# TUBA1B (Tubulin alpha-1B chain) in Homo sapiens (entries 1 to 296 of 888)

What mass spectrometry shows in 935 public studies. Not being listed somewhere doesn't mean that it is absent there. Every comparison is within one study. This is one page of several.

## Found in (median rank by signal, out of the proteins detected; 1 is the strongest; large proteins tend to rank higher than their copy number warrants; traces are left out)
Ewing sarcoma cells  #3 of 7300 (1 study)
cortical neurons  #2 of 2200 (1 study)
D283 Med cells  #5 of 9600 (1 study)
neural stem cell spheroids  #3 of 2600 (1 study)
dermal lymphatic endothelial cells  #4 of 4600 (1 study)
H9 embryonic stem cells  #4 of 4600 (1 study)
iPSC-derived cardiac cells  #5 of 6800 (1 study)
trophectoderm-like cells  #6 of 8600 (1 study)
pluripotent stem cells  #5 of 5600 (1 study)
SK-N-BE(2) cells (Homo sapiens with Human alphaherpesvirus 3)  #5 of 5600 (1 study)
bone marrow mesenchymal progenitor cells  #4 of 3500 (1 study)
hESC-derived organoids  #6 of 7200 (1 study)
MOLT-4 cells  #6 of 6100 (1 study)
HUVEC-CS cells  #6 of 5900 (1 study)
NCH82 cells  #4 of 2600 (1 study)
Ishikawa cells  #5 of 3900 (1 study)
BT-474 cells  #8 of 8000 (2 studies, 7 to 8)
SW480 cells  #6 of 5800 (4 studies, 2 to 140)
NT2-D1 cells  #6 of 4800 (1 study)
SQ20B cells  #5 of 3200 (1 study)
HT-29 cells  #9 of 9100 (3 studies, 7 to 14)
PSN1 cells  #9 of 8900 (1 study)
temporal cortex  #7 of 5300 (1 study)
brain microvascular endothelial cells  #7 of 5300 (3 studies, 3 to 8)
Mast97 cells  #9 of 8700 (1 study)
lentoid bodies  #9 of 8700 (1 study)
Jurkat cells  #8 of 6700 (10 studies, middle half 7 to 13)
cultured cancer cells  #9 of 8300 (1 study)
cardiac organoids  #8 of 6600 (1 study)
SK-N-BE(2) cells  #8 of 6600 (2 studies, 3 to 13)
BJ-5ta cells  #8 of 6400 (1 study)
MRC-5 cells  #6 of 3500 (1 study)
LS174T cells  #6 of 3500 (1 study)
MOLM-13 cells  #9 of 7600 (2 studies, 6 to 12)
GAMG cells  #9 of 7400 (1 study)
LM2 cells  #9 of 7100 (1 study)
induced pluripotent stem cells  #8 of 5600 (10 studies, middle half 7 to 16)
glioblastoma tumor  #6 of 3100 (1 study)
SW1463 cells  #10 of 8600 (1 study)
SCaBER cells  #8 of 5400 (1 study)
HFF-1 cells (Homo sapiens with Monkeypox virus)  #6 of 3000 (1 study)
BeWo b30 cells  #7 of 4000 (1 study)
SK-HEP-1 cells  #7 of 3600 (1 study)
K562 cells  #9 of 5900 (9 studies, middle half 6 to 10)
EOL-1 cells  #9 of 5900 (1 study)
embryonic stem cells  #10 of 7200 (3 studies, 7 to 4400)
RS4;11 cells  #9 of 5800 (1 study)
dermal fibroblasts  #8 of 4500 (6 studies, 4 to 17)
teratoma  #7 of 3400 (1 study)
NCI-H1650 cells  #7 of 3300 (1 study)
NT2 cells  #10 of 6100 (2 studies, 7 to 12)
OVCAR-3 cells  #10 of 6000 (2 studies, 6 to 13)
astrocytes  #6 of 2400 (1 study)
NCI-H838 cells  #7 of 3100 (1 study)
CD34+ bone marrow cells  #8 of 4100 (1 study)
brown adipocytes  #7 of 3100 (1 study)
BT-20 cells  #8 of 4000 (1 study)
OCI-AML2 cells  #10 of 6100 (1 study)
MV4-11 cells  #10 of 6700 (4 studies, 5 to 22)
KG-1 cells  #10 of 6000 (1 study)
ChiPS4 cells  #8 of 3900 (1 study)
prostate tumor xenograft  #5 of 1500 (1 study)
Mono-Mac-6 cells  #10 of 6000 (1 study)
SH-SY5Y cells  #11 of 7100 (9 studies, middle half 5 to 15)
OCI-AML5 cells  #10 of 5900 (1 study)
JeKo-1 cells  #10 of 5500 (1 study)
dental pulp stem cells  #9 of 4400 (1 study)
RD cells  #12 of 7700 (2 studies, 5 to 19)
Expi293F cells  #8 of 3400 (1 study)
SKOV3-IP1 cells  #11 of 6300 (1 study)
NCI-H2030 cells  #10 of 5000 (1 study)
293T cells  #8 of 3200 (1 study)
KG-1a cells  #11 of 6000 (1 study)
VCaP cells  #12 of 7100 (1 study)
MM6 cells  #11 of 5900 (1 study)
Kasumi-1 cells  #11 of 5900 (1 study)
UT-7 cells  #11 of 5900 (1 study)
ML-2 cells  #11 of 5800 (1 study)
WPMY-1 cells  #8 of 3100 (1 study)
myotubes  #7 of 2300 (2 studies, 5 to 9)
iPSC-derived myoblasts  #11 of 5700 (1 study)
ERα-CALUX cells  #10 of 4700 (1 study)
AGS cells  #10 of 5200 (2 studies, 9 to 12)
RPE1 cells  #9 of 3800 (4 studies, 2 to 92)
triple-negative breast cancer cells  #7 of 2300 (1 study)
HT-1080 cells  #10 of 4600 (2 studies)
92-1 cells  #8 of 2900 (1 study)
HFF-1 cells  #11 of 5400 (3 studies, 6 to 14)
A375 cells  #11 of 5200 (7 studies, 2 to 240)
patient-derived glioblastoma cells  #10 of 4100 (1 study)
lymphoma cell lines  #15 of 9100 (1 study)
SW620 cells  #8 of 2600 (2 studies)
PL45 cells  #8 of 2500 (1 study)
SK-MEL-239 cells  #11 of 4700 (1 study)
iPSC-derived retinal pigment epithelium  #14 of 7600 (1 study)
adipose-derived stem cells  #9 of 3100 (1 study)
H4 cells  #12 of 5100 (1 study)
NB4 cells  #13 of 6000 (1 study)
OVCAR-8 cells  #8 of 2300 (1 study)
HFF-1 cells (Homo sapiens with Human betaherpesvirus 5)  #12 of 5100 (1 study)
OCI-AML3 cells  #12 of 5100 (2 studies, 10 to 14)
DLD-1 cells  #11 of 4200 (4 studies, 7 to 15)
THP-1 cells  #10 of 3300 (8 studies, middle half 7 to 13)
stem cell-derived cerebral organoids  #13 of 5600 (1 study)
JSQ-3 cells  #10 of 3300 (1 study)
hTERT RPE-1 cells  #11 of 3800 (1 study)
retinal pigment epithelium  #15 of 7100 (1 study)
SKM-1 cells  #14 of 6000 (1 study)
NCI-H1975 cells  #10 of 3000 (1 study)
SET-2 cells  #14 of 5900 (1 study)
HUVEC  #12 of 4300 (3 studies, 6 to 41)
foreskin fibroblasts  #10 of 3000 (3 studies, 5 to 4800)
jejunal enteroids  #15 of 6700 (1 study)
UPMM2 cells  #10 of 3000 (1 study)
Capan-2 cells  #9 of 2400 (1 study)
HaCaT cells (Homo sapiens with Human alphaherpesvirus 1)  #14 of 5800 (1 study)
THP-1 cells (Homo sapiens with Semliki Forest virus)  #13 of 4900 (1 study)
SD-1 cells  #14 of 5700 (1 study)
H1792 cells  #10 of 2900 (1 study)
SNU-475 cells  #6 of 1000 (1 study)
dorsolateral prefrontal cortex  #10 of 2800 (1 study)
colorectal tumor  #12 of 4000 (3 studies, 8 to 15)
MDA-MB-415 cells  #12 of 4000 (1 study)
SW48 cells  #11 of 3400 (1 study)
iPS cells  #11 of 3400 (5 studies, 6 to 13)
U251 cells  #16 of 6600 (2 studies, 9 to 22)
mesenchymal stem cells  #11 of 3300 (3 studies, 5 to 18)
451Lu cells  #12 of 4000 (1 study)
differentiated SH-SY5Y cells  #7 of 1300 (1 study)
2102Ep cells  #11 of 3200 (1 study)
Huh7 xenograft tumor (Homo sapiens with Mus musculus)  #13 of 4400 (1 study)
H226 cells  #11 of 3100 (1 study)
HEL92.1.7 cells  #15 of 5800 (1 study)
MDA-MB-231 cells  #12 of 3700 (17 studies, middle half 8 to 15)
Caki-1 cells  #7 of 1200 (1 study)
HPDE cells  #10 of 2500 (1 study)
Caki-2 cells  #6 of 910 (1 study)
pheochromocytoma cells  #12 of 3600 (1 study)
MIA PaCa-2 cells  #12 of 3600 (6 studies, 9 to 1400)
SUIT-2 cells  #10 of 2500 (1 study)
RKO cells  #13 of 4200 (3 studies, 11 to 15)
HSMM-C3 cells  #13 of 4100 (1 study)
AML cells  #15 of 5400 (2 studies, 9 to 21)
HFE145 cells  #10 of 2400 (1 study)
bronchial epithelial cells (Homo sapiens with Severe acute respiratory syndrome coronavirus 2)  #15 of 5400 (1 study)
U2OS cells  #14 of 4700 (11 studies, middle half 12 to 31)
HBEC3-KT cells  #14 of 4600 (1 study)
PNT1A cells  #15 of 5300 (1 study)
OE33 cells  #14 of 4600 (2 studies, 11 to 17)
PLB-985 cells  #16 of 5900 (1 study)
BE(2)-C cells  #18 of 7400 (1 study)
SupT1 cells  #10 of 2300 (1 study)
SIG-M5 cells  #16 of 5800 (1 study)
Hs 766T cells  #11 of 2700 (1 study)
UPMM3 cells  #12 of 3200 (1 study)
A431 cells  #14 of 4400 (3 studies, 5 to 22)
HPAF-II cells  #11 of 2700 (1 study)
WM239A cells  #18 of 7200 (1 study)
C-33 A cells  #8 of 1400 (1 study)
HEK293T cells  #14 of 4400 (26 studies, middle half 8 to 30)
PANC-1 cells  #10 of 2100 (7 studies, 7 to 82)
trophectoderm stem cells  #12 of 3000 (1 study)
A549 cells (Homo sapiens with Influenza B virus)  #16 of 5300 (1 study)
induced regulatory T cells  #13 of 3500 (1 study)
bone marrow mesenchymal stromal cells  #17 of 5800 (1 study)
HL-60 cells  #17 of 5700 (3 studies, 13 to 21)
enteroids  #18 of 6300 (1 study)
tonsil  #16 of 5000 (1 study)
OE19 cells  #13 of 3200 (1 study)
HEK293 cells  #17 of 5500 (19 studies, middle half 8 to 22)
Patu-T cells  #12 of 2800 (1 study)
bronchial epithelial cells  #17 of 5500 (1 study)
CFPAC-1 cells  #11 of 2300 (1 study)
bronchial epithelial cells (Homo sapiens with Severe acute respiratory syndrome-related coronavirus)  #17 of 5400 (1 study)
TIG-3 cells  #19 of 6700 (1 study)
HCT116 cells  #16 of 4400 (16 studies, middle half 10 to 21)
peripheral blood leukocytes  #15 of 4100 (1 study)
MAST109 cells  #22 of 8700 (1 study)
A431/CCKBR cells  #14 of 3500 (1 study)
ME-1 cells  #18 of 5800 (1 study)
PL-21 cells  #18 of 5700 (1 study)
activated CD4+ T cells  #14 of 3400 (1 study)
HepG2 cells  #19 of 6300 (10 studies, middle half 10 to 42)
T cells  #15 of 3700 (3 studies, 8 to 19)
HCC1937 cells  #16 of 4100 (1 study)
RCC4 cells  #20 of 6300 (1 study)
fibroblasts  #18 of 5000 (2 studies, 14 to 22)
AsPC-1 cells  #14 of 3200 (2 studies, 12 to 17)
WM-266-4 cells  #13 of 2500 (1 study)
SiHa cells  #10 of 1400 (1 study)
MCF10A cells  #15 of 3200 (5 studies, 8 to 76)
kidney tubulointerstitium  #22 of 6800 (1 study)
143B cells  #18 of 4500 (1 study)
LNCaP AI cells  #22 of 6700 (1 study)
keratinocytes  #17 of 4000 (3 studies, 12 to 21)
lung tumor  #16 of 3500 (3 studies, 9 to 22)
SUM159PT cells  #16 of 3400 (2 studies, 14 to 18)
KCNR cells  #26 of 8700 (1 study)
epithelial cells  #15 of 2900 (1 study)
microglia  #24 of 7200 (1 study)
HPAC cells  #14 of 2400 (1 study)
PANC-1 and stellate cell co-culture  #13 of 2000 (1 study)
blastocyst  #22 of 5800 (1 study)
myoblasts  #15 of 2700 (2 studies, 5 to 25)
C-28/I2 cells  #18 of 3800 (1 study)
frontal cortex  #17 of 3300 (3 studies, 1 to 210)
umbilical vein endothelial cells  #13 of 1900 (3 studies, 6 to 14)
AML blasts  #21 of 5000 (1 study)
SCC61 cells  #17 of 3300 (1 study)
SW1710 cells  #15 of 2500 (1 study)
CD34+ hematopoietic stem/progenitor cells  #25 of 7000 (1 study)
bladder cancer cell lines  #21 of 4900 (1 study)
GP2d cells  #24 of 6200 (1 study)
C3A cells  #18 of 3400 (1 study)
MD55A3 cells  #27 of 7700 (1 study)
SUIT-2.028 cells  #13 of 1700 (1 study)
RD cells (Homo sapiens with Enterovirus A71)  #16 of 2600 (1 study)
A549 cells  #22 of 5000 (18 studies, middle half 14 to 63)
trophoblast stem cells  #21 of 4400 (1 study)
meninges  #16 of 2400 (1 study)
Huh-7 Lunet cells  #17 of 2700 (1 study)
H1975 cells  #18 of 3000 (1 study)
MCF-7 cells  #20 of 3700 (15 studies, middle half 12 to 29)
medulloblastoma  #28 of 7200 (1 study)
podocytes  #18 of 2900 (1 study)
RT-112 cells  #17 of 2600 (1 study)
bone marrow reticulocytes  #14 of 1700 (1 study)
acute myeloid leukemia cells  #22 of 4300 (1 study)
QH cells  #20 of 3500 (1 study)
synovial fibroblasts  #19 of 3200 (2 studies, 13 to 25)
intestinal epithelial cell monolayers  #25 of 5500 (1 study)
UPMD2 cells  #19 of 3200 (1 study)
duodenum  #12 of 1300 (2 studies, 12 to 13)
Caco-2 cells (Homo sapiens with Severe acute respiratory syndrome coronavirus 2)  #24 of 5100 (2 studies, 22 to 27)
macrophages  #22 of 3900 (1 study)
MM.1S cells  #26 of 5300 (4 studies, 11 to 38)
C1R cells  #17 of 2200 (1 study)
granulosa cells  #21 of 3400 (3 studies, 18 to 24)
thymus  #20 of 3100 (1 study)
HFFF-TERT fibroblasts (Homo sapiens with Human betaherpesvirus 5)  #30 of 7000 (2 studies, 27 to 34)
N/TERT keratinocytes  #25 of 4700 (1 study)
U-87 MG cells  #20 of 3000 (3 studies, 11 to 34)
A549 cells (Homo sapiens with Severe acute respiratory syndrome coronavirus 2)  #22 of 3600 (3 studies, 12 to 220)
RH36 cells  #24 of 4300 (1 study)
jejunal mucosa  #30 of 6400 (1 study)
ABC-1 cells  #22 of 3300 (1 study)
HaCaT cells  #21 of 3000 (8 studies, middle half 16 to 32)
adrenal medulla  #19 of 2400 (1 study)
peripheral blood leukemia cells  #29 of 5600 (3 studies, 27 to 40)
neural retina  #11 of 810 (1 study)
RPMI 8226 cells  #27 of 4900 (1 study)
skin organoid epidermis  #34 of 7100 (1 study)
colon organoids  #22 of 2800 (2 studies, 17 to 26)
VM-Cub-1 cells  #20 of 2400 (1 study)
breast tumor  #20 of 2300 (3 studies, 13 to 22)
platelets  #25 of 3500 (3 studies, 12 to 36)
HepaRG cells  #20 of 2200 (2 studies)
kidney tubules  #30 of 5000 (1 study)
temporal artery  #28 of 4200 (1 study)
kidney organoids  #28 of 3800 (2 studies, 5 to 50)
thyroid gland  #28 of 4000 (3 studies, 28 to 41)
meningioma  #15 of 1100 (3 studies, 12 to 33)
Tig120 fibroblasts  #27 of 3500 (1 study)
paraganglioma  #27 of 3500 (1 study)
esophageal epithelium  #23 of 2500 (1 study)
SW480 and SW620 cells  #28 of 3700 (1 study)
circulating osteoprogenitor cells  #25 of 2900 (1 study)
KMS-34 cells  #32 of 4700 (1 study)
lung  #26 of 3100 (5 studies, 14 to 97)
SK-N-SH cells (Homo sapiens with Severe acute respiratory syndrome coronavirus 2)  #32 of 4600 (1 study)
H1299 cells  #36 of 5700 (2 studies, 4 to 67)
cerebral cortex  #25 of 2800 (3 studies, 1 to 370)
cultured adipocytes  #37 of 6000 (1 study)
bone marrow  #21 of 1900 (1 study)
IMR-32 cells  #27 of 3200 (1 study)
SK-MEL-28 cells  #27 of 3100 (1 study)
colon mucosa  #30 of 3700 (4 studies, 21 to 630)
3D intestinal model (Homo sapiens with Entamoeba histolytica)  #17 of 1200 (1 study)
glioblastoma stem cells  #24 of 2500 (1 study)
A549-hACE2 cells (Homo sapiens with Severe acute respiratory syndrome coronavirus 2)  #40 of 6700 (1 study)
HFF cells infected with parasites (Toxoplasma gondii with Homo sapiens)  #31 of 4000 (1 study)
white matter  #22 of 2000 (2 studies, 7 to 37)
monocyte-derived dendritic cells  #23 of 2100 (1 study)
A549-hACE2 cells  #41 of 6700 (1 study)
Caco-2 cells  #27 of 2800 (3 studies, 2 to 33)
KGN cells  #32 of 3800 (2 studies, 11 to 52)
KM12 cells  #34 of 4300 (1 study)
Huh7 cells  #27 of 2700 (6 studies, 21 to 340)
cerebellum  #29 of 3100 (2 studies, 14 to 44)
myoblasts (Homo sapiens with Zika virus)  #30 of 3300 (1 study)
MKN45 cells  #26 of 2400 (1 study)
iPSC-derived microglia  #38 of 5000 (2 studies, 12 to 63)
chronic lymphocytic leukemia cells  #32 of 3600 (2 studies, 18 to 46)
NCI-H929 cells  #50 of 8500 (1 study)
upper respiratory tract swabs (Homo sapiens with Severe acute respiratory syndrome coronavirus 2)  #19 of 1200 (1 study)
monocyte-derived macrophages  #32 of 3300 (8 studies, middle half 21 to 42)